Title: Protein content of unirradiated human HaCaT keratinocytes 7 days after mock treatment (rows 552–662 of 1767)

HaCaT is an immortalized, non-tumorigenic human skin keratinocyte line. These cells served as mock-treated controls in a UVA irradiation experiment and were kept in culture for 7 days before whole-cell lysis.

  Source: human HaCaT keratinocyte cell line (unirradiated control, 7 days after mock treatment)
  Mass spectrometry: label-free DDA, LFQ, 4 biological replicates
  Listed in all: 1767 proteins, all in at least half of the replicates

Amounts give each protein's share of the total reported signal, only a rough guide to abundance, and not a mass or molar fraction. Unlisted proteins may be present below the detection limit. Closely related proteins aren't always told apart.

Proteasome subunit beta type-2 (PSMB2) [P49721]: 0.028%; Pyridoxal kinase (PDXK) [O00764]: 0.028%; GMP synthase [glutamine-hydrolyzing] (GMPS) [P49915]: 0.028%; Plakophilin-3 (PKP3) [Q9Y446]: 0.028%; Sulfide:quinone oxidoreductase, mitochondrial (SQOR) [Q9Y6N5]: 0.028%; Microtubule-associated protein RP/EB family member 1 (MAPRE1) [Q15691]: 0.028%; UMP-CMP kinase (CMPK1) [P30085]: 0.028%; Cytochrome c oxidase subunit 6C (COX6C) [P09669]: 0.028%; Enoyl-CoA delta isomerase 1, mitochondrial (ECI1) [P42126]: 0.028%; Actin-related protein 2/3 complex subunit 1B (ARPC1B) [O15143]: 0.028%; Obg-like ATPase 1 (OLA1) [Q9NTK5]: 0.028%; ATP synthase F(0) complex subunit e, mitochondrial (ATP5ME) [P56385]: 0.028%; Tax1-binding protein 3 (TAX1BP3) [O14907]: 0.028%; Hydroxysteroid dehydrogenase-like protein 2 (HSDL2) [Q6YN16]: 0.028%; Peptidyl-prolyl cis-trans isomerase FKBP4 (FKBP4) [Q02790]: 0.028%; Ras-related protein Rab-6A (RAB6A/RAB6B) [P20340]: 0.028%; Protein S100-A8 (S100A8) [P05109]: 0.028%; Cytosolic non-specific dipeptidase (CNDP2) [Q96KP4]: 0.028%; Sorcin (SRI) [P30626]: 0.027%; Tubulin--tyrosine ligase-like protein 12 (TTLL12) [Q14166]: 0.027%; Stathmin (STMN1) [P16949]: 0.027%; V-type proton ATPase subunit B, brain isoform (ATP6V1B2) [P21281]: 0.027%; Glutathione reductase, mitochondrial (GSR) [P00390]: 0.027%; Dipeptidyl peptidase 3 (DPP3) [Q9NY33]: 0.027%; Histone H1.0 (H1-0) [P07305]: 0.027%.
Cytochrome b-c1 complex subunit 7 (UQCRB) [P14927]: 0.027%; Ras-related protein Rab-14 (RAB14) [P61106]: 0.027%; Cell division control protein 42 homolog (CDC42) [P60953]: 0.027%; Far upstream element-binding protein 1 (FUBP1) [Q96AE4]: 0.027%; Protein CutA (CUTA) [O60888]: 0.027%; Hypoxia up-regulated protein 1 (HYOU1) [Q9Y4L1]: 0.027%; Protein disulfide-isomerase A4 (PDIA4) [P13667]: 0.027%; ATP-dependent RNA helicase DDX3X (DDX3X/DDX3Y) [O00571]: 0.026%; Eukaryotic translation initiation factor 3 subunit F (EIF3F) [O00303]: 0.026%; Serpin B6 (SERPINB6) [P35237]: 0.026%; EH domain-containing protein 1 (EHD1) [Q9H4M9]: 0.026%; Peptidyl-prolyl cis-trans isomerase FKBP3 (FKBP3) [Q00688]: 0.026%; Poly(U)-binding-splicing factor PUF60 (PUF60) [Q9UHX1]: 0.026%; Nuclear autoantigenic sperm protein (NASP) [P49321]: 0.026%; Tight junction protein 2 (TJP2) [Q9UDY2]: 0.026%; Protein RCC2 (RCC2) [Q9P258]: 0.026%; Platelet-activating factor acetylhydrolase IB subunit alpha1 (PAFAH1B3) [Q15102]: 0.026%; Dihydrolipoyllysine-residue succinyltransferase component of 2-oxoglutarate dehydrogenase complex, mitochondrial (DLST) [P36957]: 0.026%; Proliferating cell nuclear antigen (PCNA) [P12004]: 0.026%; Splicing factor 3B subunit 3 (SF3B3) [Q15393]: 0.026%; Cytoplasmic dynein 1 heavy chain 1 (DYNC1H1) [Q14204]: 0.026%; Calumenin (CALU) [O43852]: 0.025%; Lysine--tRNA ligase (KARS1) [Q15046]: 0.025%; 116 kDa U5 small nuclear ribonucleoprotein component (EFTUD2) [Q15029]: 0.025%; Large ribosomal subunit protein eL13 (RPL13) [P26373]: 0.025%.
Large ribosomal subunit protein uL22 (RPL17) [P18621]: 0.025%; RuvB-like 2 (RUVBL2) [Q9Y230]: 0.025%; mRNA turnover protein 4 homolog (MRTO4) [Q9UKD2]: 0.025%; Septin-9 (SEPTIN9) [Q9UHD8]: 0.025%; Ras-related C3 botulinum toxin substrate 1 (RAC1) [P63000]: 0.025%; Large ribosomal subunit protein uL2 (RPL8) [P62917]: 0.025%; Ras-related protein Rab-1B (RAB1B/RAB1C) [Q9H0U4]: 0.025%; Jupiter microtubule associated homolog 1 (JPT1) [Q9UK76]: 0.025%; 26S proteasome regulatory subunit 10B (PSMC6) [P62333]: 0.025%; Sterol carrier protein 2 (SCP2) [P22307]: 0.025%; Ubiquitin-fold modifier 1 (UFM1) [P61960]: 0.025%; Large ribosomal subunit protein eL14 (RPL14) [P50914]: 0.025%; 182 kDa tankyrase-1-binding protein (TNKS1BP1) [Q9C0C2]: 0.025%; NADH-ubiquinone oxidoreductase 75 kDa subunit, mitochondrial (NDUFS1) [P28331]: 0.025%; Calpain-2 catalytic subunit (CAPN2) [P17655]: 0.025%; Ubiquitin-like protein NEDD8 (NEDD8) [Q15843]: 0.025%; Caveolae-associated protein 3 (CAVIN3) [Q969G5]: 0.025%; Cathepsin D (CTSD) [P07339]: 0.024%; Transcriptional regulator protein Pur-beta (PURB) [Q96QR8]: 0.024%; CD59 glycoprotein (CD59) [P13987]: 0.024%, found in 3 of 4; Coronin-1C (CORO1C) [Q9ULV4]: 0.024%; Desmoglein-3 (DSG3) [P32926]: 0.024%; Eukaryotic translation initiation factor 3 subunit L (EIF3L) [Q9Y262]: 0.024%; RNA-binding protein 14 (RBM14) [Q96PK6]: 0.024%; Adipocyte plasma membrane-associated protein (APMAP) [Q9HDC9]: 0.024%.
Regulator of chromosome condensation (RCC1) [P18754]: 0.024%; Transformer-2 protein homolog beta (TRA2B) [P62995]: 0.024%; Aldehyde dehydrogenase, dimeric NADP-preferring (ALDH3A1) [P30838]: 0.024%; Lactoylglutathione lyase (GLO1) [Q04760]: 0.024%; Eukaryotic translation initiation factor 3 subunit B (EIF3B) [P55884]: 0.024%; Small nuclear ribonucleoprotein Sm D2 (SNRPD2) [P62316]: 0.024%; Apoptosis-associated speck-like protein containing a CARD (PYCARD) [Q9ULZ3]: 0.024%; Isocitrate dehydrogenase [NAD] subunit beta, mitochondrial (IDH3B) [O43837]: 0.024%; Eukaryotic translation initiation factor 3 subunit I (EIF3I) [Q13347]: 0.024%; Leukocyte elastase inhibitor (SERPINB1) [P30740]: 0.024%; Aspartate--tRNA ligase, cytoplasmic (DARS1) [P14868]: 0.024%; Pre-mRNA-processing-splicing factor 8 (PRPF8) [Q6P2Q9]: 0.023%; Alcohol dehydrogenase class-3 (ADH5) [P11766]: 0.023%; Actin-related protein 2/3 complex subunit 2 (ARPC2) [O15144]: 0.023%; Dolichyl-diphosphooligosaccharide--protein glycosyltransferase subunit 2 (RPN2) [P04844]: 0.023%, found in 2 of 4; Myoferlin (MYOF) [Q9NZM1]: 0.023%; Mitotic checkpoint protein BUB3 (BUB3) [O43684]: 0.023%; Coatomer subunit delta (ARCN1) [P48444]: 0.023%; Cleavage and polyadenylation specificity factor subunit 5 (NUDT21) [O43809]: 0.023%; Succinate dehydrogenase [ubiquinone] flavoprotein subunit, mitochondrial (SDHA) [P31040]: 0.023%; Protein S100-A7 (S100A7/S100A7A) [P31151]: 0.023%; Eukaryotic translation initiation factor 3 subunit A (EIF3A) [Q14152]: 0.023%; Eukaryotic translation initiation factor 3 subunit C (EIF3C/EIF3CL) [Q99613]: 0.023%; Small nuclear ribonucleoprotein E (SNRPE) [P62304]: 0.023%, found in 3 of 4; Phosphoserine aminotransferase (PSAT1) [Q9Y617]: 0.023%.
Protein NipSnap homolog 1 (NIPSNAP1) [Q9BPW8]: 0.023%; Dihydrolipoyllysine-residue acetyltransferase component of pyruvate dehydrogenase complex, mitochondrial (DLAT) [P10515]: 0.023%; Sodium/potassium-transporting ATPase subunit beta-3 (ATP1B3) [P54709]: 0.023%; Cytochrome b-c1 complex subunit 6, mitochondrial (UQCRH) [P07919]: 0.023%; Cell cycle and apoptosis regulator protein 2 (CCAR2) [Q8N163]: 0.023%; CD166 antigen (ALCAM) [Q13740]: 0.023%; UDP-glucose 4-epimerase (GALE) [Q14376]: 0.023%; Carbonyl reductase [NADPH] 3 (CBR3) [O75828]: 0.022%; Splicing factor 1 (SF1) [Q15637]: 0.022%; Small nuclear ribonucleoprotein G (SNRPG/SNRPGP15) [P62308]: 0.022%; NADPH:adrenodoxin oxidoreductase, mitochondrial (FDXR) [P22570]: 0.022%.